Title: Protein content of unstressed rice (Oryza sativa cv. Nagina 22) anthers before anthesis (1 to 401 of 2008)

Nagina 22 is an aus rice cultivar valued for its high tolerance of heat during flowering, partly attributed to early anther dehiscence. Here its anthers were collected just before anthesis from plants kept under the control temperature regime (28–30°C). They were dissected from the middle of flowering spikelets, and their proteins were identified by shotgun LC-MS/MS.

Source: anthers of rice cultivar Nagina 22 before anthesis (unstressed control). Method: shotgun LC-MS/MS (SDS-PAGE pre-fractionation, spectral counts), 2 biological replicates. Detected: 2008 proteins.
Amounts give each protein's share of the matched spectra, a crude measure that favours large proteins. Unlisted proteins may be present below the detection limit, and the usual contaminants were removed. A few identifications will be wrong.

rank,id,protein,abundance (ppm)
1,LOC_Os01g63270.1,"alpha-glucan phosphorylast isozyme, putative, expressed",5600
2,LOC_Os01g49190.1,"ATP synthase, putative, expressed",4800
3,ATPB,"ATP synthase subunit beta, mitochondrial",4600
4,BIP1,Heat shock 70 kDa protein BIP1,3700
5,LOC_Os01g74480.1,"cupin domain containing protein, expressed",3600
6,ACT1,Actin-1,3600
7,LOC_Os06g50300.1,"heat shock protein, putative, expressed",3500
8,LOC_Os05g02520.1,"cupin domain containing protein, expressed",3500
9,LOC_Os12g44350,"actin, putative, expressed",3500
10,GF14F,14-3-3-like protein GF14-F,3400
11,DPE2,4-alpha-glucanotransferase DPE2,3400
12,ENO1,Enolase,3300
13,LOC_Os03g16860,"DnaK family protein, putative, expressed",3100
14,SPS1,Probable sucrose-phosphate synthase 1,3100
15,LOC_Os06g45120.1,"ATP synthase, putative, expressed",3000
16,GF14D,14-3-3-like protein GF14-D,2900
17,LOC_Os03g14450,"enolase, putative, expressed",2900
18,LOC_Os09g30418.1,"heat shock protein, putative, expressed",2900
19,LOC_Os03g05770.1,"peroxidase precursor, putative, expressed",2800
20,LOC_Os09g30412.1,"heat shock protein, putative, expressed",2800
21,LOC_Os11g47760,"DnaK family protein, putative, expressed",2700
22,LOC_Os10g32550,"T-complex protein, putative, expressed",2700
23,LOC_Os02g02560.1,"UTP--glucose-1-phosphate uridylyltransferase, putative, expressed",2700
24,HSP81-1,Heat shock protein 81-1,2700
25,HXK5,Hexokinase-5,2600
26,FRK2,Fructokinase-2,2600
27,LOC_Os03g04410,"aconitate hydratase protein, putative, expressed",2500
28,LOC_Os03g50480,"phosphoglucomutase, putative, expressed",2500
29,LOC_Os02g32030.1,"elongation factor, putative, expressed",2500
30,LOC_Os04g02820.1,"elongation factor, putative, expressed",2500
31,Os02g0718900,"ADP,ATP carrier protein, mitochondrial",2500
32,LOC_Os03g60620,"DnaK family protein, putative, expressed",2500
33,LOC_Os06g37180.1,"ATP synthase, putative, expressed",2400
34,CLPC1,"Chaperone protein ClpC1, chloroplastic",2400
35,LOC_Os09g08910.1,"ATP synthase, putative, expressed",2400
36,ACT2,Actin-2,2400
37,ACT3,Actin-3,2400
38,LOC_Os11g06390,"actin, putative, expressed",2400
39,LOC_Os03g04970,"T-complex protein, putative, expressed",2300
40,LOC_Os05g38530.1,"DnaK family protein, putative, expressed",2300
41,LOC_Os02g07870.1,"ATP synthase, putative, expressed",2300
42,LOC_Os06g30310.1,"alpha-glucan water dikinase, chloroplast precursor, putative, expressed",2200
43,LOC_Os01g62290.1,"DnaK family protein, putative, expressed",2200
44,LOC_Os06g35590.1,"reticuline oxidase-like protein precursor, putative, expressed",2200
45,LOC_Os02g07260.2,"phosphoglycerate kinase protein, putative, expressed",2200
46,GF14C,14-3-3-like protein GF14-C,2100
47,Os08g0191100,"Putative aconitate hydratase, cytoplasmic",2100
48,GAPC2,"Glyceraldehyde-3-phosphate dehydrogenase 2, cytosolic",2100
49,Os01g0533400,Beta-galactosidase 1,2100
50,LOC_Os01g51380.1,"ATP synthase, putative, expressed",2100
51,LOC_Os10g21110,"glycosyl hydrolase family 10 protein, putative, expressed",2100
52,LOC_Os02g53420.1,"DnaK family protein, putative, expressed",2100
53,TUBB3,Tubulin beta-3 chain,2000
54,LOC_Os11g43640,"retrotransposon protein, putative, unclassified, expressed",2000
55,RINO2,Inositol-3-phosphate synthase 1,2000
56,SUS2,Sucrose synthase 2,1900
57,GAPC3,"Glyceraldehyde-3-phosphate dehydrogenase 3, cytosolic",1900
58,Os02g0146600,Eukaryotic initiation factor 4A-3,1900
59,Os06g0701100,Eukaryotic initiation factor 4A-1,1900
60,UAM1,UDP-arabinopyranose mutase 1,1900
61,TUBB7,Tubulin beta-7 chain,1900
62,Os02g0218200,Aminopeptidase M1-A,1900
63,ACC2,Acetyl-CoA carboxylase 2,1900
64,LOC_Os01g46070.1,"lactate/malate dehydrogenase, putative, expressed",1900
65,Os11g0104900,Clathrin heavy chain 1,1900
66,LOC_Os01g73310.1,"actin, putative, expressed",1900
67,APX1,"L-ascorbate peroxidase 1, cytosolic",1900
68,LOC_Os03g63410,"elongation factor Tu, putative, expressed",1900
69,Os09g0539200,Beta-galactosidase 12,1900
70,TUBB4,Tubulin beta-4 chain,1800
71,TUBB6,Tubulin beta-6 chain,1800
72,LOC_Os02g10070.1,"citrate synthase, putative, expressed",1800
73,LOC_Os01g09560.1,"mitochondrial-processing peptidase subunit alpha, mitochondrial precursor, putative, expressed",1800
74,TUBB1,Tubulin beta-1 chain,1800
75,TUBB8,Tubulin beta-8 chain,1800
76,LOC_Os04g32020.1,"2-oxoglutarate dehydrogenase E1 component, mitochondrial precursor, putative, expressed",1800
77,TUBB2,Tubulin beta-2 chain,1800
78,PDIL1-1,Protein disulfide isomerase-like 1-1,1800
79,LOC_Os06g02380.1,"T-complex protein, putative, expressed",1800
80,Os10g0330600,Beta-galactosidase 13,1800
81,LOC_Os03g16900,"rab GDP dissociation inhibitor alpha, putative, expressed",1800
82,LOC_Os11g33240,"citrate synthase, putative, expressed",1800
83,LOC_Os09g38030.1,"UTP--glucose-1-phosphate uridylyltransferase, putative, expressed",1700
84,LOC_Os05g23620.2,"cytochrome c1-1, heme protein, mitochondrial precursor, putative, expressed",1700
85,CPS1,"Ent-copalyl diphosphate synthase 1, chloroplastic",1700
86,EXPB1a,Expansin-B1,1700
87,UAM3,UDP-arabinopyranose mutase 3,1700
88,Os02g0739600,"Pyruvate dehydrogenase E1 component subunit alpha-1, mitochondrial",1700
89,Os08g0398700,Aminopeptidase M1-B,1700
90,GF14A,14-3-3-like protein GF14-A,1700
91,LOC_Os10g30580,"cell division control protein 48 homolog E, putative, expressed",1700
92,LOC_Os02g49720.3,"aldehyde dehydrogenase, putative, expressed",1600
93,KAO,Ent-kaurenoic acid oxidase,1600
94,ASA1,"Anthranilate synthase alpha subunit 1, chloroplastic",1600
95,LOC_Os01g46610.1,"dehydrogenase, putative, expressed",1600
96,GLU15,Endoglucanase 20,1600
97,LOC_Os04g37460.1,"glutamate decarboxylase, putative, expressed",1600
98,LOC_Os03g05730,"cell division control protein 48 homolog E, putative, expressed",1600
99,LOC_Os01g60190.1,"2,3-bisphosphoglycerate-independent phosphoglycerate mutase, putative, expressed",1600
100,LOC_Os04g45290.1,"glycosyl hydrolases, putative, expressed",1600
101,GF14B,14-3-3-like protein GF14-B,1600
102,LOC_Os01g22520.1,"dihydrolipoyl dehydrogenase 1, mitochondrial precursor, putative, expressed",1600
103,CIN3,"Beta-fructofuranosidase, insoluble isoenzyme 3",1600
104,GLN1-1,Glutamine synthetase cytosolic isozyme 1-1,1600
105,Os12g0623900,5-methyltetrahydropteroyltriglutamate--homocysteine methyltransferase 1,1600
106,LOC_Os01g60080.1,"monocopper oxidase, putative, expressed",1600
107,Os06g0256500,"Glucose-6-phosphate isomerase, cytosolic B",1600
108,LOC_Os03g11410,"mitochondrial-processing peptidase subunit, mitochondrial precursor, putative, expressed",1600
109,LOC_Os12g32986,"heat shock protein, putative, expressed",1600
110,Os12g0624000,5-methyltetrahydropteroyltriglutamate--homocysteine methyltransferase 2,1600
111,LOC_Os02g36974.1,"14-3-3 protein, putative, expressed",1500
112,LOC_Os01g70960.1,"cytochrome c1-1, heme protein, mitochondrial precursor, putative, expressed",1500
113,LOC_Os10g10244,"alanyl-tRNA synthetase, putative, expressed",1500
114,LOC_Os03g53790,"periplasmic beta-glucosidase precursor, putative, expressed",1500
115,LOC_Os05g25550.1,"E1-E2 ATPase domain containing protein, expressed",1500
116,VLN2,Villin-2,1500
117,Os03g0776000,"Glucose-6-phosphate isomerase, cytosolic A",1500
118,GAPC1,"Glyceraldehyde-3-phosphate dehydrogenase 1, cytosolic",1500
119,LOC_Os09g31486.1,"DnaK family protein, putative, expressed",1500
120,LOC_Os03g64210,"T-complex protein, putative, expressed",1500
121,Os10g0478200,"Malate dehydrogenase, cytoplasmic",1400
122,CLPC2,"Chaperone protein ClpC2, chloroplastic",1400
123,LOC_Os04g32950.2,"calreticulin precursor protein, putative, expressed",1400
124,NDKR,Nucleoside diphosphate kinase 1,1400
125,LOC_Os06g04270.1,"transketolase, chloroplast precursor, putative, expressed",1400
126,LOC_Os03g50540,"2Fe-2S iron-sulfur cluster binding domain containing protein, expressed",1400
127,APX2,"L-ascorbate peroxidase 2, cytosolic",1400
128,LOC_Os03g16920,"DnaK family protein, putative, expressed",1400
129,LOC_Os06g11800.1,"annexin, putative, expressed",1400
130,LOC_Os07g40740.1,"heparanase-like protein precursor, putative, expressed",1400
131,Os01g0760600,"Aspartate aminotransferase, cytoplasmic",1400
132,LOC_Os05g07880.2,"phospholipase D, putative, expressed",1400
133,LOC_Os04g38560.1,"pectinesterase, putative, expressed",1400
134,LOC_Os07g47290.1,"xylose isomerase, putative, expressed",1400
135,Os02g0621700,"Succinate--CoA ligase [ADP-forming] subunit beta, mitochondrial",1400
136,FBA1,"Fructose-bisphosphate aldolase 1, cytoplasmic",1400
137,CRO1,Calreticulin,1400
138,LOC_Os11g20384,"SacI homology domain containing protein, expressed",1400
139,LOC_Os11g19160,"beta-D-xylosidase, putative, expressed",1400
140,LOC_Os03g51080,"glutamate decarboxylase, putative, expressed",1400
141,LOC_Os02g01500.1,"2-oxo acid dehydrogenases acyltransferase domain containing protein, expressed",1300
142,LOC_Os06g49480.2,"peptidyl-prolyl cis-trans isomerase, putative, expressed",1300
143,LOC_Os02g01590.1,"glycosyl hydrolases, putative, expressed",1300
144,LOC_Os05g49880.1,"lactate/malate dehydrogenase, putative, expressed",1300
145,BGLU38,Beta-glucosidase 38,1300
146,WAXY,"Granule-bound starch synthase 1, chloroplastic/amyloplastic",1300
147,LOC_Os06g15990.1,"aldehyde dehydrogenase, putative, expressed",1300
148,LOC_Os08g27840.1,"phosphoenolpyruvate carboxylase, putative, expressed",1300
149,LOC_Os02g48110.1,"DnaK family protein, putative, expressed",1300
150,LOC_Os02g01280.1,"T-complex protein, putative, expressed",1300
151,LOC_Os11g05760,"OsProCP5 - Putative Lysosomal Pro-x Carboxypeptidase homologue, expressed",1300
152,LOC_Os09g23899.1,"pollen allergen Cyn d 23, putative, expressed",1300
153,P5CS1,Delta-1-pyrroline-5-carboxylate synthase 1,1300
154,LOC_Os05g40420.1,"2,3-bisphosphoglycerate-independent phosphoglycerate mutase, putative, expressed",1300
155,LOC_Os02g55420.1,"aminotransferase, classes I and II, domain containing protein, expressed",1300
156,EXPB9,Expansin-B9,1300
157,Os09g0362500,Aminopeptidase M1-C,1300
158,LOC_Os02g50770.1,"peroxidase precursor, putative, expressed",1300
159,LOC_Os03g02260,"DnaK family protein, putative, expressed",1300
160,Os06g0628500,Putative beta-galactosidase 10,1300
161,ACT7,Actin-7,1300
162,LOC_Os05g09440.1,"NADP-dependent malic enzyme, chloroplast precursor, putative, expressed",1300
163,LOC_Os02g51750.1,"annexin, putative, expressed",1300
164,LOC_Os06g45710.1,"phosphoglycerate kinase protein, putative, expressed",1300
165,LOC_Os09g25390.1,"phospholipase D, putative, expressed",1300
166,LOC_Os07g49520.1,"2-oxoglutarate dehydrogenase E1 component, mitochondrial precursor, putative, expressed",1200
167,LOC_Os05g23720.1,"mitochondrial carrier protein, putative, expressed",1200
168,GLU,"Ferredoxin-dependent glutamate synthase, chloroplastic",1200
169,LOC_Os09g07830.1,"acetyl-CoA acetyltransferase, cytosolic, putative, expressed",1200
170,LOC_Os01g53700.1,"mitochondrial-processing peptidase subunit, mitochondrial precursor, putative, expressed",1200
171,FOR1,Polygalacturonase inhibitor 1,1200
172,IRL2,Plant intracellular Ras-group-related LRR protein 2,1200
173,LOC_Os05g51530.2,"vacuolar ATP synthase subunit C, putative, expressed",1200
174,LOC_Os07g08330.1,"ribosomal protein L4, putative, expressed",1200
175,LOC_Os07g22720.2,"2-oxo acid dehydrogenases acyltransferase domain containing protein, expressed",1200
176,LOC_Os01g70170.1,"transaldolase, putative, expressed",1200
177,LOC_Os03g61670,"calreticulin precursor, putative, expressed",1200
178,G6PGH1,"6-phosphogluconate dehydrogenase, decarboxylating 1",1200
179,FRK1,Fructokinase-1,1200
180,LOC_Os08g41390.2,"peptidyl-prolyl isomerase, putative, expressed",1200
181,LOC_Os02g03860.1,"mitochondrial ATP synthase precursor, putative, expressed",1100
182,LOC_Os08g37320.1,expressed protein,1100
183,CLPB2,"Chaperone protein ClpB2, chloroplastic",1100
184,LOC_Os06g04510.1,"enolase, putative, expressed",1100
185,Os07g0201100,Coatomer subunit gamma-2,1100
186,LOC_Os06g46770.1,"ubiquitin family protein, putative, expressed",1100
187,ALDH5F1,"Succinate-semialdehyde dehydrogenase, mitochondrial",1100
188,LOC_Os03g59590,"ATP/GTP/Ca++ binding protein, putative, expressed",1100
189,MFP,Peroxisomal fatty acid beta-oxidation multifunctional protein,1100
190,LOC_Os07g09060.1,"aldehyde dehydrogenase, putative, expressed",1100
191,HXK6,Hexokinase-6,1100
192,LOC_Os01g68540.1,"rho GDP-dissociation inhibitor 1, putative, expressed",1100
193,LOC_Os01g16030.3,"ADP-ribosylation factor, putative, expressed",1100
194,LOC_Os05g06750.1,"dihydrolipoyl dehydrogenase, mitochondrial precursor, putative, expressed",1100
195,LOC_Os09g29490.1,"peroxidase precursor, putative, expressed",1100
196,FBA3,"Fructose-bisphosphate aldolase 3, cytoplasmic",1100
197,REPA,Cysteine endopeptidase RepA,1100
198,FBA2,"Fructose-bisphosphate aldolase 2, cytoplasmic",1100
199,VLN4,Villin-4,1100
200,GWD3,"Phosphoglucan, water dikinase, chloroplastic",1000
201,LOC_Os12g04440,"2-isopropylmalate synthase B, putative, expressed",1000
202,PDIL2-1,Protein disulfide isomerase-like 2-1,1000
203,GA20OX3,Gibberellin 20 oxidase 3,1000
204,LOC_Os04g26230.1,"pollen allergen, putative, expressed",1000
205,LOC_Os03g26430,"aldose 1-epimerase, putative, expressed",1000
206,LOC_Os10g11140,"phosphoglucomutase, putative, expressed",1000
207,TPI,"Triosephosphate isomerase, cytosolic",1000
208,LOC_Os09g21370.1,"cysteine proteinase EP-B 1 precursor, putative, expressed",1000
209,LOC_Os02g02890.1,"peptidyl-prolyl cis-trans isomerase, putative, expressed",1000
210,LOC_Os05g36290.2,"actin, putative, expressed",1000
211,LOC_Os02g58340.1,"oligopeptidase, putative, expressed",1000
212,LOC_Os12g44150.1,"plasma membrane ATPase, putative, expressed",1000
213,LOC_Os01g08560.2,"DnaK family protein, putative, expressed",990
214,GLYI-11,Lactoylglutathione lyase,990
215,LOC_Os01g16900.1,"dehydrogenase, putative, expressed",990
216,LOC_Os03g38000,"40S ribosomal protein S3-1, putative, expressed",990
217,LOC_Os07g23880.1,"glycosyl hydrolase, family 31, putative, expressed",990
218,Os11g0148500,"Pyruvate kinase 1, cytosolic",990
219,LOC_Os07g37750.1,"ATMIN7, putative, expressed",990
220,LOC_Os05g25310.2,"acyl-CoA synthetase protein, putative, expressed",990
221,Os12g0145700,"Pyruvate kinase 2, cytosolic",990
222,LOC_Os05g23740.1,"DnaK family protein, putative, expressed",990
223,GH3.8,Indole-3-acetic acid-amido synthetase GH3.8,990
224,LOC_Os08g38086.4,"heat shock protein, putative, expressed",990
225,Os03g0711500,Coatomer subunit alpha-2,990
226,LOC_Os06g35320.1,"polygalacturonase, putative, expressed",990
227,LOC_Os08g43640.1,"26S proteasome non-ATPase regulatory subunit 3, putative, expressed",990
228,LOC_Os09g21210.1,"beta-glucan-binding protein 4, putative, expressed",990
229,LOC_Os01g02050.1,"phosphoenolpyruvate carboxylase, putative, expressed",990
230,LOC_Os09g32290.2,"FAD dependent oxidoreductase domain containing protein, expressed",960
231,LOC_Os08g23740.1,"OsSub55 - Putative Subtilisin homologue, expressed",960
232,LOC_Os02g14770.1,"phosphoenolpyruvate carboxylase, putative, expressed",950
233,Os09g0509200,"Pyruvate dehydrogenase E1 component subunit beta-2, mitochondrial",950
234,LOC_Os08g06200.1,"stomatin-like protein 2, putative, expressed",950
235,LOC_Os02g41590.1,"kinase, pfkB family, putative, expressed",950
236,CLPC3,"Chaperone protein ClpC3, chloroplastic",950
237,LOC_Os03g21950,"fumarate hydratase, mitochondrial precursor, putative, expressed",950
238,LOC_Os11g26850,"erythronate-4-phosphate dehydrogenase, putative, expressed",950
239,Os09g0127800,Coatomer subunit alpha-3,950
240,LOC_Os06g35540.1,"aminotransferase, classes I and II, domain containing protein, expressed",950
241,TPP2,Tripeptidyl-peptidase 2,950
242,LOC_Os03g42220,"T-complex protein, putative, expressed",950
243,LOC_Os06g45180.1,"pollen allergen, putative, expressed",950
244,LOC_Os07g35940.1,"beta-amylase, putative, expressed",950
245,LOC_Os04g28180.1,"ribosomal protein, putative, expressed",950
246,LOC_Os04g01740.1,"heat shock protein, putative, expressed",920
247,LOC_Os01g08450.1,"ras-related protein, putative, expressed",920
248,LOC_Os04g25150.1,"pollen allergen, putative, expressed",920
249,Os06g0571400,Elongation factor 1-gamma 3,920
250,LOC_Os01g16960.1,"pyruvate kinase, putative, expressed",910
251,LOC_Os02g12800.1,"elongation factor 1-gamma, putative, expressed",910
252,LOC_Os09g29840.1,"heat shock protein, putative, expressed",910
253,GSH1-2,"Glutamate--cysteine ligase B, chloroplastic",910
254,LOC_Os02g42320.2,"peptidase, T1 family, putative, expressed",910
255,SDH2-1,"Succinate dehydrogenase [ubiquinone] iron-sulfur subunit 1, mitochondrial",910
256,LOC_Os06g44470.1,"pollen allergen, putative, expressed",880
257,Os01g0624000,Neutral ceramidase,880
258,LOC_Os09g33986.1,"peptidase, T1 family, putative, expressed",880
259,MDAR4,"Monodehydroascorbate reductase 4, cytosolic",880
260,LOC_Os02g12794.3,"elongation factor 1-gamma, putative, expressed",880
261,Os08g0536000,"Pyruvate dehydrogenase E1 component subunit beta-1, mitochondrial",880
262,LOC_Os10g41480,"phospho-2-dehydro-3-deoxyheptonate aldolase, chloroplast precursor, putative, expressed",880
263,LOC_Os01g69240.1,"CBS domain containing membrane protein, putative, expressed",880
264,TBP2,26S proteasome regulatory subunit 4 homolog,880
265,TUBA1,Tubulin alpha-1 chain,880
266,LOC_Os06g01630.3,"2-oxo acid dehydrogenases acyltransferase domain containing protein, expressed",880
267,LOC_Os06g45190.1,"pollen allergen, putative, expressed",880
268,PRXIIE-1,"Peroxiredoxin-2E-1, chloroplastic",880
269,LOC_Os01g24680.1,"3-hydroxyacyl-CoA dehydrogenase, putative, expressed",880
270,LOC_Os09g23980.1,"retrotransposon protein, putative, unclassified, expressed",880
271,LOC_Os11g01510,"ubiquitin-activating enzyme, putative, expressed",870
272,Os06g0135900,Probable protein transport Sec1b,870
273,LOC_Os08g02690.1,"MA3 domain containing protein, expressed",870
274,LOC_Os06g07630.1,"26S protease regulatory subunit 6A, putative, expressed",840
275,LOC_Os04g32660.1,"cytochrome b-c1 complex subunit Rieske, mitochondrial precursor, putative, expressed",840
276,LOC_Os05g38310.1,"ubiquitin family protein, putative, expressed",840
277,SDH1,"Succinate dehydrogenase [ubiquinone] flavoprotein subunit, mitochondrial",840
278,CATB,Catalase isozyme B,840
279,HXK2,Hexokinase-2,840
280,FTSH8,"ATP-dependent zinc metalloprotease FTSH 8, mitochondrial",840
281,LOC_Os07g08430.1,"indole-3-glycerol phosphate lyase, chloroplast precursor, putative, expressed",840
282,Os07g0662500,Elongation factor 1-beta,840
283,LOC_Os03g59020,"T-complex protein, putative, expressed",840
284,TUBA,Tubulin alpha-2 chain,840
285,OSL2,"Gamma-aminobutyrate transaminase 1, mitochondrial",840
286,LOC_Os05g40740.4,"monocopper oxidase, putative, expressed",840
287,Os03g0227000,Coatomer subunit gamma-1,840
288,LOC_Os10g35960,"NAD-dependent malic enzyme, mitochondrial precursor, putative, expressed",840
289,LOC_Os01g11230.1,"SOUL heme-binding protein, putative, expressed",840
290,PDIL2-2,Protein disulfide isomerase-like 2-2,840
291,LOC_Os09g23999.1,"pollen allergen Cyn d 23, putative, expressed",840
292,LOC_Os03g18690.1,"26S protease regulatory subunit 4, putative, expressed",840
293,Os01g0681900,"Glutamate synthase 1 [NADH], chloroplastic",840
294,PAB1,Proteasome subunit alpha type-2,840
295,LOC_Os02g55400.1,"ATPase 8, plasma membrane-type, putative, expressed",840
296,LOC_Os07g31370.1,"ras-related protein, putative, expressed",840
297,LOC_Os02g10640.1,"26S protease regulatory subunit, putative, expressed",840
298,ZHD5,Zinc-finger homeodomain protein 5,840
299,LOC_Os10g17280,"ATP synthase gamma chain, putative, expressed",840
300,LOC_Os09g37000.2,"26S proteasome non-ATPase regulatory subunit 3, putative, expressed",840
301,LOC_Os07g14280.1,"WD domain, G-beta repeat domain containing protein, expressed",830
302,LOC_Os12g43700,"SCP-like extracellular protein, expressed",830
303,TBP1,26S proteasome regulatory subunit 6A homolog,800
304,MDAR3,"Monodehydroascorbate reductase 3, cytosolic",800
305,Os07g0614500,Elongation factor 1-delta 1,800
306,Os03g0815200,Probable methylenetetrahydrofolate reductase (NADH),800
307,LOC_Os06g47320.1,"T-complex protein, putative, expressed",800
308,PLD1,Phospholipase D alpha 1,800
309,LOC_Os04g32330.2,"dihydrolipoyllysine-residue succinyltransferase component of 2-oxoglutarate dehydrogenase complex, mitochondrial precursor, putative, expressed",800
310,LOC_Os06g13820.1,"dynamin, putative, expressed",800
311,LOC_Os04g25160.1,"pollen allergen, putative, expressed",800
312,LOC_Os01g25610.1,"40S ribosomal protein S4, putative, expressed",800
313,Os02g0794700,"Leucine aminopeptidase 2, chloroplastic",800
314,LOC_Os02g26290.1,"fasciclin-like arabinogalactan protein 8 precursor, putative, expressed",800
315,LOC_Os02g57260.1,"3-ketoacyl-CoA thiolase, peroxisomal precursor, putative, expressed",800
316,LOC_Os02g07490.1,"glyceraldehyde-3-phosphate dehydrogenase, putative, expressed",800
317,LOC_Os05g28280.1,"peptidase, M24 family protein, putative, expressed",800
318,Os02g0149800,Probable protein phosphatase 2C 10,800
319,LOC_Os11g28610,"transporter family protein, putative, expressed",800
320,LOC_Os02g46130.1,"tRNA synthetases class II domain containing protein, expressed",800
321,Os08g0549200,Beta-galactosidase 11,800
322,RCS1,Cysteine synthase,800
323,LOC_Os02g38200.1,"dehydrogenase, putative, expressed",800
324,LOC_Os12g01520,"ubiquitin-activating enzyme, putative, expressed",800
325,DHAR1,"Probable glutathione S-transferase DHAR1, cytosolic",770
326,LOC_Os01g42650.1,"cytochrome c oxidase subunit 5B, mitochondrial precursor, putative, expressed",770
327,LOC_Os07g07410.2,"oxidoreductase, 2OG-Fe oxygenase family protein, putative, expressed",760
328,GSTF2,Probable glutathione S-transferase GSTF2,760
329,PAF1,Proteasome subunit alpha type-1,760
330,LOC_Os06g21980.1,"pantothenate kinase 4, putative, expressed",760
331,RPS3A,Small ribosomal subunit protein eS1,760
332,LOC_Os11g10980,"pyruvate kinase, putative, expressed",760
333,LOC_Os05g46560.2,"RAN GTPase-activating protein 1, putative, expressed",760
334,LOC_Os07g46370.1,"WD domain, G-beta repeat domain containing protein, expressed",760
335,LOC_Os01g62420.1,"triosephosphate isomerase, cytosolic, putative, expressed",760
336,CATA,Catalase isozyme A,760
337,LOC_Os07g42600.1,"aminotransferase, classes I and II, domain containing protein, expressed",760
338,LOC_Os05g41640.1,"phosphoglycerate kinase protein, putative, expressed",760
339,R40C1,Ricin B-like lectin R40C1,760
340,LOC_Os01g49890.1,"threonine synthase, chloroplast precursor, putative, expressed",760
341,LOC_Os08g36320.3,"decarboxylase, putative, expressed",760
342,VDAC5,Mitochondrial outer membrane protein porin 5,730
343,RACK1A,Small ribosomal subunit protein RACK1z,730
344,LOC_Os02g35039.1,"NAD dependent epimerase/dehydratase family protein, putative, expressed",730
345,HIR1,Hypersensitive-induced response protein 1,730
346,LOC_Os02g43020.1,"heat shock protein STI, putative, expressed",720
347,LOC_Os07g44660.1,"FGGY family of carbohydrate kinases, putative, expressed",720
348,LOC_Os10g21266.1,"ATP synthase subunit beta, putative, expressed",720
349,LOC_Os06g09630.1,"3-oxoacyl-synthase, putative, expressed",720
350,LOC_Os02g32350.1,"TUDOR protein with multiple SNc domains, putative, expressed",720
351,LOC_Os08g22864.1,"sec8 exocyst complex component specific domain containing protein, expressed",720
352,LOC_Os03g59220,"cytochrome b-c1 complex subunit 7, putative, expressed",720
353,Os08g0218700,Uncharacterized protein Os08g0218700/LOC_Os08g12160,720
354,HEMB,"Delta-aminolevulinic acid dehydratase, chloroplastic",690
355,Os10g0323600,Profilin-A,690
356,LOC_Os01g55350.1,"phosphoenolpyruvate carboxylase, putative, expressed",690
357,LOC_Os03g14690,"vacuolar ATP synthase 98 kDa subunit, putative, expressed",690
358,LOC_Os05g49150.1,"eukaryotic translation initiation factor 3 subunit D, putative, expressed",690
359,LOC_Os04g16740.1,"ATP synthase subunit alpha, putative, expressed",690
360,LOC_Os02g57640.1,"KH domain containing protein, putative, expressed",690
361,RPS8,Small ribosomal subunit protein eS8,690
362,UGD3,UDP-glucose 6-dehydrogenase 3,690
363,LOC_Os03g10469,"glycosyl hydrolase family 10 protein, putative, expressed",690
364,LOC_Os02g22780.2,"T-complex protein, putative, expressed",690
365,LOC_Os03g58050,"ribosomal protein S13p/S18e, putative, expressed",690
366,LOC_Os12g07220,"bacterial transferase hexapeptide domain containing protein, expressed",690
367,LOC_Os05g51700.2,"nucleoside diphosphate kinase, putative, expressed",690
368,LOC_Os06g13810.1,"pyrophosphate--fructose 6-phosphate 1-phosphotransferase subunit beta, putative, expressed",690
369,LOC_Os09g14670.1,"phosphoenolpyruvate carboxylase, putative, expressed",690
370,LOC_Os02g54700.2,"RNA recognition motif containing protein, putative, expressed",690
371,Os04g0656100,Plasma membrane ATPase,690
372,UMPS1,Uridine 5'-monophosphate synthase,690
373,PL10A,DEAD-box ATP-dependent RNA helicase 37,690
374,LOC_Os09g07510.1,"HEAT repeat family protein, putative, expressed",690
375,LOC_Os10g42100,"pyruvate kinase, putative, expressed",690
376,Os05g0573700,"Ketol-acid reductoisomerase, chloroplastic",690
377,BADH2,Betaine aldehyde dehydrogenase 2,690
378,LOC_Os02g32660.1,"1,4-alpha-glucan-branching enzyme, chloroplast precursor, putative, expressed",690
379,PDIL1-4,Protein disulfide isomerase-like 1-4,690
380,LOC_Os10g26600,"soluble inorganic pyrophosphatase, putative, expressed",690
381,LOC_Os07g42950.1,"40S ribosomal protein S6, putative, expressed",680
382,LOC_Os02g07120.1,"HEAT repeat family protein, putative, expressed",680
383,LOC_Os07g09340.1,"plasma membrane ATPase, putative, expressed",680
384,LOC_Os12g14070,"DnaK family protein, putative, expressed",680
385,LOC_Os09g04670.1,"DAG protein, chloroplast precursor, putative, expressed",650
386,LOC_Os02g32120.1,"cytochrome b-c1 complex subunit Rieske, mitochondrial precursor, putative, expressed",650
387,LOC_Os06g30460.5,"2-oxo acid dehydrogenases acyltransferase domain containing protein, expressed",650
388,LOC_Os03g52690,"CBS domain containing membrane protein, putative, expressed",650
389,LOC_Os02g09240.1,"cytochrome P450 71D8, putative, expressed",650
390,LOC_Os04g41950.1,"calcium-binding mitochondrial protein anon-60Da, putative, expressed",650
391,LOC_Os04g31700.1,"methylisocitrate lyase 2, putative, expressed",650
392,Os01g0253300,Importin subunit alpha-1a,650
393,LOC_Os03g60530,"ras-related protein, putative, expressed",650
394,OPR7,12-oxophytodienoate reductase 7,650
395,LOC_Os07g31380.1,"NAD-dependent malic enzyme, mitochondrial precursor, putative, expressed",650
396,LOC_Os10g41410,"nucleoside diphosphate kinase, putative, expressed",650
397,GA3OX1,Gibberellin 3-beta-dioxygenase 1,650
398,LOC_Os09g20820.1,"enolase, putative, expressed",650
399,Os09g0277800,"Enoyl-[acyl-carrier-protein] reductase [NADH] 2, chloroplastic",650
400,REFA1,Elongation factor 1-alpha,650
401,CYP701A6,Ent-kaurene oxidase 2,650

The most abundant proteins are dominated by carbohydrate metabolism, including alpha-glucan phosphorylase, DPE2, sucrose-phosphate synthase 1, enolase and fructokinase-2, together with mitochondrial ATP synthase subunits. Chaperones rank high even under unstressed conditions, among them BiP, several DnaK-family HSP70s, HSP81-1, chaperonin T-complex subunits and ClpC1. Values are length-normalized spectral counts expressed as shares of the total (NSAF), so they show relative rather than absolute amounts.